## Homo sapiens MORN repeat-containing protein 1 (MORN1) [Q5T089]

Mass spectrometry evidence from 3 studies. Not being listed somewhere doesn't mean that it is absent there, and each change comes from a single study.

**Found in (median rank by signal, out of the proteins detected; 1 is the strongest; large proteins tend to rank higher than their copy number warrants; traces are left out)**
A2780 cells; #3800 of 7300 (1 study)

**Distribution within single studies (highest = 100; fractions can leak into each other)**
fractions of MDA-MB-231 cells: motile vesicles 100

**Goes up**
human SH-SY5Y neuroblastoma cells; FT671 vs DMSO, undifferentiated: 2.6-fold (n=3)

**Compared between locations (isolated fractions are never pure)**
extracellular vesicles from human MDA-MB-231 breast cancer cells; MoVes vs small EVs: quantified only in MoVes (n=3)